E1BRT8 (Lysine demethylase 2B), Gallus gallus

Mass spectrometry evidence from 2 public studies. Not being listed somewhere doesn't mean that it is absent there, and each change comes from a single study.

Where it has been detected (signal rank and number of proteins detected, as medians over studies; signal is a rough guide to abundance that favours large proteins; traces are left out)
DT40 cells; rank 3800 of 6100 (1 study)

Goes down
chondrogenic micromass cultures from chicken embryonic limb bud chondroprogenitor cells | day 15 vs day 1 of chondrogenic culture | 2.6-fold (n=3)
chondrogenic micromass cultures from chicken embryonic limb bud chondroprogenitor cells | day 6 vs day 1 of chondrogenic culture | 1.6-fold (n=3)